# methylaspartate ammonia-lyase (BP0806), Bordetella pertussis

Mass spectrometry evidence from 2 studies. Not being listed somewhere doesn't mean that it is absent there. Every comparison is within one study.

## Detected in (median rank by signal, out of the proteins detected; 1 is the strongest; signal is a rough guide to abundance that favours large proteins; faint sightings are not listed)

* cultured cells  #1300 of 2300 (1 study)

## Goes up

* Bordetella pertussis Tohama I cultured in Steiner-Scholte medium; hfq deletion vs wild type, both in iron-replete medium: 5.9-fold (n=4)
* Bordetella pertussis Tohama I cultured in Steiner-Scholte medium; hfq deletion vs wild type, both in iron-depleted medium: quantified only in hfq mutant iron-depleted (n=4)